## ARCN1 (Coatomer subunit delta), Bos taurus

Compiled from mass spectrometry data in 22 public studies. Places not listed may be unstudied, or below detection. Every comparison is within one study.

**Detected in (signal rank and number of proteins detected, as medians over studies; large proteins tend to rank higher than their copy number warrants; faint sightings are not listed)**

submandibular gland  no. 190 of 3100 (1 study)
endometrial epithelial cells  no. 210 of 1700 (1 study)
rumen epithelium  no. 290 of 3000 (1 study)
anterior pituitary  no. 340 of 3800 (1 study)
MDBK cells (Bos taurus with Caprine alphaherpesvirus 1)  no. 350 of 3100 (1 study)
MDBK cells  no. 360 of 3100 (1 study)
kidney  no. 500 of 5200 (1 study)
myoblasts  no. 560 of 4800 (1 study)
arcuate nucleus  no. 580 of 4300 (1 study)
testis  no. 600 of 4400 (1 study)
corpus luteum  no. 390 of 1700 (1 study)
4-6 cell embryo  no. 390 of 1600 (1 study)
soft palate epithelial cells (Bos taurus with Foot-and-mouth disease virus)  no. 490 of 2400 (1 study)
embryo  no. 440 of 1700 (1 study)
granulosa cells  no. 720 of 4100 (1 study)
8-12 cell embryo  no. 470 of 1600 (1 study)
cumulus cells  no. 600 of 2100 (1 study)
oocytes  no. 390 of 700 (2 studies, 360 to 420)
blastocyst  no. 680 of 2200 (2 studies, 660 to 710)
liver  no. 450 of 720 (1 study)
milk somatic cells  no. 780 of 1500 (1 study)
peripheral blood lymphocytes  no. 880 of 1900 (1 study)

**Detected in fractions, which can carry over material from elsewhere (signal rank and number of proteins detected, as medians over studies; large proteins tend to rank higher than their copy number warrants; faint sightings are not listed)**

oviduct, decellularized extracellular matrix  no. 540 of 2500 (1 study)
endometrium, decellularized extracellular matrix  no. 550 of 1900 (1 study)
ovarian medulla, decellularized extracellular matrix  no. 600 of 2200 (1 study)